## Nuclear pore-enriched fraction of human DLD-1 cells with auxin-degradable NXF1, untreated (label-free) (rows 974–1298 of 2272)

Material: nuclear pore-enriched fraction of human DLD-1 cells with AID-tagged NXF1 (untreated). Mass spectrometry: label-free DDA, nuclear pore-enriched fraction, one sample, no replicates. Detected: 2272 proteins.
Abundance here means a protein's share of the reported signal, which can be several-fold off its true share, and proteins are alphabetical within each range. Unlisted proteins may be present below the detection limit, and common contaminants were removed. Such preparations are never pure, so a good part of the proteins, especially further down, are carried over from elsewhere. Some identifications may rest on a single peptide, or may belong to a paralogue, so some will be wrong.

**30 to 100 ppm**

| gene | accession | name |
| --- | --- | --- |
| ABCC1 | P33527 | Multidrug resistance-associated protein 1 |
| ACAA1 | P09110 | 3-ketoacyl-CoA thiolase, peroxisomal |
| ACTR1A | P61163 | Alpha-centractin |
| AGFG1 | P52594 | Arf-GAP domain and FG repeat-containing protein 1 |
| AGR2 | O95994 | Anterior gradient protein 2 homolog |
| ALPP | P05187 | Alkaline phosphatase, placental type |
| ANK3 | Q12955 | Ankyrin-3 |
| ANKRD11 | Q6UB99 | Ankyrin repeat domain-containing protein 11 |
| ANLN | Q9NQW6 | Anillin |
| ARID1B | Q8NFD5 | AT-rich interactive domain-containing protein 1B |
| ARL6IP4 | Q66PJ3 | ADP-ribosylation factor-like protein 6-interacting protein 4 |
| ATP6V0A1 | Q93050 | V-type proton ATPase 116 kDa subunit a 1 |
| AURKB | Q96GD4 | Aurora kinase B |
| BANP | Q8N9N5 | Protein BANP |
| BCCIP | Q9P287 | BRCA2 and CDKN1A-interacting protein |
| BCL7B | Q9BQE9 | B-cell CLL/lymphoma 7 protein family member B |
| BEND3 | Q5T5X7 | BEN domain-containing protein 3 |
| BICRA | Q9NZM4 | BRD4-interacting chromatin-remodeling complex-associated protein |
| BOP1 | Q14137 | Ribosome biogenesis protein BOP1 |
| BRCA1 | P38398 | Breast cancer type 1 susceptibility protein |
| BRCC3 | P46736 | Lys-63-specific deubiquitinase BRCC36 |
| BRD7 | Q9NPI1 | Bromodomain-containing protein 7 |
| BRD9 | Q9H8M2 | Bromodomain-containing protein 9 |
| BRPF1 | P55201 | Peregrin |
| BTAF1 | O14981 | TATA-binding protein-associated factor 172 |
| C1orf226 | A1L170 | Uncharacterized protein C1orf226 |
| CALR | P27797 | Calreticulin |
| CASK | O14936 | Peripheral plasma membrane protein CASK |
| CBLL1 | Q75N03 | E3 ubiquitin-protein ligase Hakai |
| CBX4 | O00257 | E3 SUMO-protein ligase CBX4 |
| CCAR1 | Q8IX12 | Cell division cycle and apoptosis regulator protein 1 |
| CCDC50 | Q8IVM0 | Coiled-coil domain-containing protein 50 |
| CCT2 | P78371 | T-complex protein 1 subunit beta |
| CDC20 | Q12834 | Cell division cycle protein 20 homolog |
| CEMIP | Q8WUJ3 | Cell migration-inducing and hyaluronan-binding protein |
| CENPU | Q71F23 | Centromere protein U |
| CEP131 | Q9UPN4 | Centrosomal protein of 131 kDa |
| CFL1 | P23528 | Cofilin-1 |
| CIZ1 | Q9ULV3 | Cip1-interacting zinc finger protein |
| CKAP2 | Q8WWK9 | Cytoskeleton-associated protein 2 |
| CLIC5 | Q9NZA1 | Chloride intracellular channel protein 5 |
| CLK3 | P49761 | Dual specificity protein kinase CLK3 |
| CLTA | P09496 | Clathrin light chain A |
| CMSS1 | Q9BQ75 | Protein CMSS1 |
| CPVL | Q9H3G5 | Probable serine carboxypeptidase CPVL |
| CREB1 | P16220 | Cyclic AMP-responsive element-binding protein 1 |
| CRIPT | Q9P021 | Cysteine-rich PDZ-binding protein |
| CRYBG2 | Q8N1P7 | Beta/gamma crystallin domain-containing protein 2 |
| CSNK1A1 | P48729 | Casein kinase I isoform alpha |
| CUL3 | Q13618 | Cullin-3 |
| CXADR | P78310 | Coxsackievirus and adenovirus receptor |
| CYFIP1 | Q7L576 | Cytoplasmic FMR1-interacting protein 1 |
| DDB2 | Q92466 | DNA damage-binding protein 2 |
| DHX16 | O60231 | Pre-mRNA-splicing factor ATP-dependent RNA helicase DHX16 |
| DHX33 | Q9H6R0 | ATP-dependent RNA helicase DHX33 |
| DIS3 | Q9Y2L1 | Exosome complex exonuclease RRP44 |
| DOCK7 | Q96N67 | Dedicator of cytokinesis protein 7 |
| DTD1 | Q8TEA8 | D-aminoacyl-tRNA deacylase 1 |
| DTX3L | Q8TDB6 | E3 ubiquitin-protein ligase DTX3L |
| DYNC1LI1 | Q9Y6G9 | Cytoplasmic dynein 1 light intermediate chain 1 |
| EDC3 | Q96F86 | Enhancer of mRNA-decapping protein 3 |
| EIF4A1 | P60842 | Eukaryotic initiation factor 4A-I |
| EIF5A | P63241 | Eukaryotic translation initiation factor 5A-1 |
| EIF6 | P56537 | Eukaryotic translation initiation factor 6 |
| ELAVL1 | Q15717 | ELAV-like protein 1 |
| ELOB | Q15370 | Elongin-B |
| EML3 | Q32P44 | Echinoderm microtubule-associated protein-like 3 |
| ERH | P84090 | Enhancer of rudimentary homolog |
| EXOSC5 | Q9NQT4 | Exosome complex component RRP46 |
| FAM83D | Q9H4H8 | Protein FAM83D |
| FAM98A | Q8NCA5 | Protein FAM98A |
| FASN | P49327 | Fatty acid synthase |
| FHL2 | Q14192 | Four and a half LIM domains protein 2 |
| FMNL2 | Q96PY5 | Formin-like protein 2 |
| FNBP4 | Q8N3X1 | Formin-binding protein 4 |
| FOSL2 | P15408 | Fos-related antigen 2 |
| G3BP2 | Q9UN86 | Ras GTPase-activating protein-binding protein 2 |
| GATA6 | Q92908 | Transcription factor GATA-6 |
| GLE1 | Q53GS7 | mRNA export factor GLE1 |
| GNB1 | P62873 | Guanine nucleotide-binding protein G(I)/G(S)/G(T) subunit beta-1 |
| GPC1 | P35052 | Glypican-1 |
| GSK3B | P49841 | Glycogen synthase kinase-3 beta |
| GTF2E1 | P29083 | General transcription factor IIE subunit 1 |
| GTF2E2 | P29084 | Transcription initiation factor IIE subunit beta |
| H1-2 | P16403 | Histone H1.2 |
| HADHB | P55084 | Trifunctional enzyme subunit beta, mitochondrial |
| HMMR | O75330 | Hyaluronan mediated motility receptor |
| HNRNPF | P52597 | Heterogeneous nuclear ribonucleoprotein F |
| HNRNPH1 | P31943 | Heterogeneous nuclear ribonucleoprotein H |
| HNRNPH3 | P31942 | Heterogeneous nuclear ribonucleoprotein H3 |
| HPF1 | Q9NWY4 | Histone PARylation factor 1 |
| HSD17B8 | Q92506 | (3R)-3-hydroxyacyl-CoA dehydrogenase |
| HSPD1 | P10809 | 60 kDa heat shock protein, mitochondrial |
| HSPE1 | P61604 | 10 kDa heat shock protein, mitochondrial |
| ING3 | Q9NXR8 | Inhibitor of growth protein 3 |
| ING5 | Q8WYH8 | Inhibitor of growth protein 5 |
| ITGA6 | P23229 | Integrin alpha-6 |
| ITGAV | P06756 | Integrin alpha-V |
| JUNB | P17275 | Transcription factor JunB |
| KANSL1 | Q7Z3B3 | KAT8 regulatory NSL complex subunit 1 |
| KANSL2 | Q9H9L4 | KAT8 regulatory NSL complex subunit 2 |
| KANSL3 | Q9P2N6 | KAT8 regulatory NSL complex subunit 3 |
| KHDRBS3 | O75525 | KH domain-containing, RNA-binding, signal transduction-associated protein 3 |
| KIF5B | P33176 | Kinesin-1 heavy chain |
| KIN | O60870 | DNA/RNA-binding protein KIN17 |
| KLF5 | Q13887 | Krueppel-like factor 5 |
| KLHDC4 | Q8TBB5 | Kelch domain-containing protein 4 |
| KMT2A | Q03164 | Histone-lysine N-methyltransferase 2A |
| KMT2C | Q8NEZ4 | Histone-lysine N-methyltransferase 2C |
| LARP1 | Q6PKG0 | La-related protein 1 |
| LENG8 | Q96PV6 | Leukocyte receptor cluster member 8 |
| LIN54 | Q6MZP7 | Protein lin-54 homolog |
| LRRC47 | Q8N1G4 | Leucine-rich repeat-containing protein 47 |
| LSM14A | Q8ND56 | Protein LSM14 homolog A |
| LUC7L | Q9NQ29 | Putative RNA-binding protein Luc7-like 1 |
| MAGI3 | Q5TCQ9 | Membrane-associated guanylate kinase, WW and PDZ domain-containing protein 3 |
| MAGT1 | Q9H0U3 | Dolichyl-diphosphooligosaccharide--protein glycosyltransferase subunit MAGT1 |
| MAL2 | Q969L2 | Protein MAL2 |
| MAP4K3 | Q8IVH8 | Mitogen-activated protein kinase kinase kinase kinase 3 |
| MARK3 | P27448 | MAP/microtubule affinity-regulating kinase 3 |
| MBD2 | Q9UBB5 | Methyl-CpG-binding domain protein 2 |
| MED13L | Q71F56 | Mediator of RNA polymerase II transcription subunit 13-like |
| MED19 | A0JLT2 | Mediator of RNA polymerase II transcription subunit 19 |
| MED20 | Q9H944 | Mediator of RNA polymerase II transcription subunit 20 |
| MED25 | Q71SY5 | Mediator of RNA polymerase II transcription subunit 25 |
| MED26 | O95402 | Mediator of RNA polymerase II transcription subunit 26 |
| MED8 | Q96G25 | Mediator of RNA polymerase II transcription subunit 8 |
| METAP2 | P50579 | Methionine aminopeptidase 2 |
| MLF2 | Q15773 | Myeloid leukemia factor 2 |
| MLLT1 | Q03111 | Protein ENL |
| MORF4L1 | Q9UBU8 | Mortality factor 4-like protein 1 |
| MSH3 | P20585 | DNA mismatch repair protein Msh3 |
| MSL1 | Q68DK7 | Male-specific lethal 1 homolog |
| MYO6 | Q9UM54 | Unconventional myosin-VI |
| NCAPH | Q15003 | Condensin complex subunit 2 |
| NCBP3 | Q53F19 | Nuclear cap-binding protein subunit 3 |
| NCOA6 | Q14686 | Nuclear receptor coactivator 6 |
| NDUFV1 | P49821 | NADH dehydrogenase [ubiquinone] flavoprotein 1, mitochondrial |
| NELFE | P18615 | Negative elongation factor E |
| NFX1 | Q12986 | Transcriptional repressor NF-X1 |
| NFXL1 | Q6ZNB6 | NF-X1-type zinc finger protein NFXL1 |
| NOP14 | P78316 | Nucleolar protein 14 |
| NOSIP | Q9Y314 | Nitric oxide synthase-interacting protein |
| NR2F2 | P24468 | COUP transcription factor 2 |
| NSMCE1 | Q8WV22 | Non-structural maintenance of chromosomes element 1 homolog |
| NSMCE4A | Q9NXX6 | Non-structural maintenance of chromosomes element 4 homolog A |
| NUDT21 | O43809 | Cleavage and polyadenylation specificity factor subunit 5 |
| NUMB | P49757 | Protein numb homolog |
| NUP42 | O15504 | Nucleoporin NUP42 |
| NUP85 | Q9BW27 | Nuclear pore complex protein Nup85 |
| ODF2 | Q5BJF6 | Outer dense fiber protein 2 |
| PABPC1 | P11940 | Polyadenylate-binding protein 1 |
| PACSIN3 | Q9UKS6 | Protein kinase C and casein kinase substrate in neurons protein 3 |
| PAWR | Q96IZ0 | PRKC apoptosis WT1 regulator protein |
| PAXBP1 | Q9Y5B6 | PAX3- and PAX7-binding protein 1 |
| PCBP2 | Q15366 | Poly(rC)-binding protein 2 |
| PCLAF | Q15004 | PCNA-associated factor |
| PCM1 | Q15154 | Pericentriolar material 1 protein |
| PDIA5 | Q14554 | Protein disulfide-isomerase A5 |
| PELP1 | Q8IZL8 | Proline-, glutamic acid- and leucine-rich protein 1 |
| PES1 | O00541 | Pescadillo homolog |
| PHC1 | P78364 | Polyhomeotic-like protein 1 |
| PHC2 | Q8IXK0 | Polyhomeotic-like protein 2 |
| PLCD3 | Q8N3E9 | 1-phosphatidylinositol 4,5-bisphosphate phosphodiesterase delta-3 |
| PLEKHA6 | Q9Y2H5 | Pleckstrin homology domain-containing family A member 6 |
| PLOD1 | Q02809 | Procollagen-lysine,2-oxoglutarate 5-dioxygenase 1 |
| PNO1 | Q9NRX1 | RNA-binding protein PNO1 |
| PODXL | O00592 | Podocalyxin |
| POGLUT1 | Q8NBL1 | Protein O-glucosyltransferase 1 |
| POLE3 | Q9NRF9 | DNA polymerase epsilon subunit 3 |
| POLR1H | Q9P1U0 | DNA-directed RNA polymerase I subunit RPA12 |
| POLR2A | ENSG00000181222 | DNA-directed RNA polymerase II subunit RPB1 |
| POLR2E | P19388 | DNA-directed RNA polymerases I, II, and III subunit RPABC1 |
| PPIL4 | Q8WUA2 | Peptidyl-prolyl cis-trans isomerase-like 4 |
| PPP1CA | P62136 | Serine/threonine-protein phosphatase PP1-alpha catalytic subunit |
| PPP1CB | P62140 | Serine/threonine-protein phosphatase PP1-beta catalytic subunit |
| PPP1R12C | Q9BZL4 | Protein phosphatase 1 regulatory subunit 12C |
| PPWD1 | Q96BP3 | Peptidylprolyl isomerase domain and WD repeat-containing protein 1 |
| PRC1 | O43663 | Protein regulator of cytokinesis 1 |
| PRNP | P04156 | Major prion protein |
| PTPRU | Q92729 | Receptor-type tyrosine-protein phosphatase U |
| PYCR2 | Q96C36 | Pyrroline-5-carboxylate reductase 2 |
| QSOX1 | O00391 | Sulfhydryl oxidase 1 |
| RAC1 | P63000 | Ras-related C3 botulinum toxin substrate 1 |
| RBM10 | P98175 | RNA-binding protein 10 |
| RBM12B | Q8IXT5 | RNA-binding protein 12B |
| RBM17 | Q96I25 | Splicing factor 45 |
| RBM3 | P98179 | RNA-binding protein 3 |
| RBM8A | Q9Y5S9 | RNA-binding protein 8A |
| RBMXL1 | Q96E39 | RNA binding motif protein, X-linked-like-1 |
| RGPD5 | Q99666 | RANBP2-like and GRIP domain-containing protein 5/6 |
| RNGTT | O60942 | mRNA-capping enzyme |
| RPL11 | P62913 | Large ribosomal subunit protein uL5 |
| RPL12 | P30050 | Large ribosomal subunit protein uL11 |
| RPL18 | Q07020 | Large ribosomal subunit protein eL18 |
| RPL23 | P62829 | Large ribosomal subunit protein uL14 |
| RPL7A | P62424 | Large ribosomal subunit protein eL8 |
| RPLP1 | P05386 | Large ribosomal subunit protein P1 |
| RPS10 | P46783 | Small ribosomal subunit protein eS10 |
| RPS12 | P25398 | Small ribosomal subunit protein eS12 |
| RPS15 | P62841 | Small ribosomal subunit protein uS19 |
| RPS18 | P62269 | Small ribosomal subunit protein uS13 |
| RPS19 | P39019 | Small ribosomal subunit protein eS19 |
| RPS20 | P60866 | Small ribosomal subunit protein uS10 |
| RPS27 | P42677 | Small ribosomal subunit protein eS27 |
| RPS6 | P62753 | Small ribosomal subunit protein eS6 |
| S100A10 | P60903 | Protein S100-A10 |
| SCRIB | Q14160 | Protein scribble homolog |
| SENP1 | Q9P0U3 | Sentrin-specific protease 1 |
| SH3D19 | Q5HYK7 | SH3 domain-containing protein 19 |
| SH3PXD2B | A1X283 | SH3 and PX domain-containing protein 2B |
| SIRT6 | Q8N6T7 | NAD-dependent protein deacylase sirtuin-6 |
| SKP1 | P63208 | S-phase kinase-associated protein 1 |
| SLC16A1 | P53985 | Monocarboxylate transporter 1 |
| SLC2A1 | P11166 | Solute carrier family 2, facilitated glucose transporter member 1 |
| SNRPD1 | P62314 | Small nuclear ribonucleoprotein Sm D1 |
| SNU13 | P55769 | NHP2-like protein 1 |
| SP1 | P08047 | Transcription factor Sp1 |
| SRCAP | Q6ZRS2 | Helicase SRCAP |
| SRPK1 | Q96SB4 | SRSF protein kinase 1 |
| SRPRA | P08240 | Signal recognition particle receptor subunit alpha |
| SRSF2 | Q01130 | Serine/arginine-rich splicing factor 2 |
| SRSF5 | Q13243 | Serine/arginine-rich splicing factor 5 |
| STAU1 | O95793 | Double-stranded RNA-binding protein Staufen homolog 1 |
| SUMO2 | P61956 | Small ubiquitin-related modifier 2 |
| SYTL2 | Q9HCH5 | Synaptotagmin-like protein 2 |
| TACSTD2 | P09758 | Tumor-associated calcium signal transducer 2 |
| TADA2B | Q86TJ2 | Transcriptional adapter 2-beta |
| TAF1 | P21675 | Transcription initiation factor TFIID subunit 1 |
| TAF2 | Q6P1X5 | Transcription initiation factor TFIID subunit 2 |
| TAF9B | Q9HBM6 | Transcription initiation factor TFIID subunit 9B |
| TBC1D10B | Q4KMP7 | TBC1 domain family member 10B |
| TBL1XR1 | Q9BZK7 | F-box-like/WD repeat-containing protein TBL1XR1 |
| TBL2 | Q9Y4P3 | Transducin beta-like protein 2 |
| TFRC | P02786 | Transferrin receptor protein 1 |
| TIMP3 | P35625 | Metalloproteinase inhibitor 3 |
| TJP3 | O95049 | Tight junction protein ZO-3 |
| TLK2 | Q86UE8 | Serine/threonine-protein kinase tousled-like 2 |
| TMEM201 | Q5SNT2 | Transmembrane protein 201 |
| TMEM43 | Q9BTV4 | Transmembrane protein 43 |
| TNS3 | Q68CZ2 | Tensin-3 |
| TOR1AIP1 | Q5JTV8 | Torsin-1A-interacting protein 1 |
| TRA2A | Q13595 | Transformer-2 protein homolog alpha |
| TRAF4 | Q9BUZ4 | TNF receptor-associated factor 4 |
| TRIM3 | O75382 | Tripartite motif-containing protein 3 |
| TRMT1L | Q7Z2T5 | tRNA (guanine(27)-N(2))-dimethyltransferase |
| TRMT6 | Q9UJA5 | tRNA (adenine(58)-N(1))-methyltransferase non-catalytic subunit TRM6 |
| TRMT61A | Q96FX7 | tRNA (adenine(58)-N(1))-methyltransferase catalytic subunit TRMT61A |
| TUFM | P49411 | Elongation factor Tu, mitochondrial |
| UBN1 | Q9NPG3 | Ubinuclein-1 |
| UGP2 | Q16851 | UTP--glucose-1-phosphate uridylyltransferase |
| UPF1 | Q92900 | Regulator of nonsense transcripts 1 |
| VARS1 | P26640 | Valine--tRNA ligase |
| WAPL | Q7Z5K2 | Wings apart-like protein homolog |
| WDR24 | Q96S15 | GATOR2 complex protein WDR24 |
| WDR46 | O15213 | WD repeat-containing protein 46 |
| WDR48 | Q8TAF3 | WD repeat-containing protein 48 |
| WDR74 | Q6RFH5 | WD repeat-containing protein 74 |
| WRAP53 | Q9BUR4 | Telomerase Cajal body protein 1 |
| YBX1 | P67809 | Y-box-binding protein 1 |
| YTHDC1 | Q96MU7 | YTH domain-containing protein 1 |
| YTHDF1 | Q9BYJ9 | YTH domain-containing family protein 1 |
| YTHDF3 | Q7Z739 | YTH domain-containing family protein 3 |
| YY1 | P25490 | Transcriptional repressor protein YY1 |
| ZC3H18 | Q86VM9 | Zinc finger CCCH domain-containing protein 18 |
| ZCCHC9 | Q8N567 | Zinc finger CCHC domain-containing protein 9 |
| ZHX2 | Q9Y6X8 | Zinc fingers and homeoboxes protein 2 |
| ZNF217 | O75362 | Zinc finger protein 217 |
| ZNF318 | Q5VUA4 | Zinc finger protein 318 |
| ZNF516 | Q92618 | Zinc finger protein 516 |
| ZNF609 | O15014 | Zinc finger protein 609 |

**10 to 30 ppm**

| gene | protein id | name |
| --- | --- | --- |
| ACOT13 | Q9NPJ3 | Acyl-coenzyme A thioesterase 13 |
| APTX | Q7Z2E3 | Aprataxin |
| ATF7IP | Q6VMQ6 | Activating transcription factor 7-interacting protein 1 |
| ATP5F1B | P06576 | ATP synthase F(1) complex subunit beta, mitochondrial |
| ATP8B1 | O43520 | Phospholipid-transporting ATPase IC |
| BABAM2 | Q9NXR7 | BRISC and BRCA1-A complex member 2 |
| BBX | Q8WY36 | HMG box transcription factor BBX |
| BLM | P54132 | RecQ-like DNA helicase BLM |
| BRD1 | O95696 | Bromodomain-containing protein 1 |
| CDCA8 | Q53HL2 | Borealin |
| COBL | O75128 | Protein cordon-bleu |
| CORO7 | P57737 | Coronin-7 |
| CS | O75390 | Citrate synthase, mitochondrial |
| CUTC | Q9NTM9 | Copper homeostasis protein cutC homolog |
| DDX10 | Q13206 | Probable ATP-dependent RNA helicase DDX10 |
| DNAJB6 | O75190 | DnaJ homolog subfamily B member 6 |
| EIF4H | Q15056 | Eukaryotic translation initiation factor 4H |
| EMSY | Q7Z589 | BRCA2-interacting transcriptional repressor EMSY |
| F11R | Q9Y624 | Junctional adhesion molecule A |
| GTF2H1 | P32780 | General transcription factor IIH subunit 1 |
| H1-3 | P16402 | Histone H1.3 |
| HADHA | P40939 | Trifunctional enzyme subunit alpha, mitochondrial |
| HBS1L | Q9Y450 | HBS1-like protein |
| HNRNPUL1 | Q9BUJ2 | Heterogeneous nuclear ribonucleoprotein U-like protein 1 |
| HSDL2 | Q6YN16 | Hydroxysteroid dehydrogenase-like protein 2 |
| JPT2 | Q9H910 | Jupiter microtubule associated homolog 2 |
| KIDINS220 | Q9ULH0 | Kinase D-interacting substrate of 220 kDa |
| LRRFIP1 | Q32MZ4 | Leucine-rich repeat flightless-interacting protein 1 |
| MPP7 | Q5T2T1 | MAGUK p55 subfamily member 7 |
| NHP2 | Q9NX24 | H/ACA ribonucleoprotein complex subunit 2 |
| NIBAN2 | Q96TA1 | Protein Niban 2 |
| OTUD4 | Q01804 | OTU domain-containing protein 4 |
| PAPOLG | Q9BWT3 | Poly(A) polymerase gamma |
| PHRF1 | Q9P1Y6 | PHD and RING finger domain-containing protein 1 |
| PLBD1 | Q6P4A8 | Phospholipase B-like 1 |
| PPFIBP1 | Q86W92 | Liprin-beta-1 |
| PPP1R8 | Q12972 | Nuclear inhibitor of protein phosphatase 1 |
| PRPF31 | Q8WWY3 | U4/U6 small nuclear ribonucleoprotein Prp31 |
| RAD51AP1 | Q96B01 | RAD51-associated protein 1 |
| RCOR3 | Q9P2K3 | REST corepressor 3 |
| RPS11 | P62280 | Small ribosomal subunit protein uS17 |
| SEC23B | Q15437 | Protein transport protein Sec23B |
| SHOC2 | Q9UQ13 | Leucine-rich repeat protein SHOC-2 |
| SLC3A2 | P08195 | Amino acid transporter heavy chain SLC3A2 |
| SP3 | Q02447 | Transcription factor Sp3 |
| TMEM237 | Q96Q45 | Transmembrane protein 237 |
| TRIM15 | Q9C019 | E3 ubiquitin-protein ligase TRIM15 |
| TUBB4B | P68371 | Tubulin beta-4B chain |
| UBN2 | Q6ZU65 | Ubinuclein-2 |
| USP36 | Q9P275 | Ubiquitin carboxyl-terminal hydrolase 36 |
| UTP20 | O75691 | Small subunit processome component 20 homolog |
| WDHD1 | O75717 | WD repeat and HMG-box DNA-binding protein 1 |
| XRN1 | Q8IZH2 | 5'-3' exoribonuclease 1 |
| YEATS2 | Q9ULM3 | YEATS domain-containing protein 2 |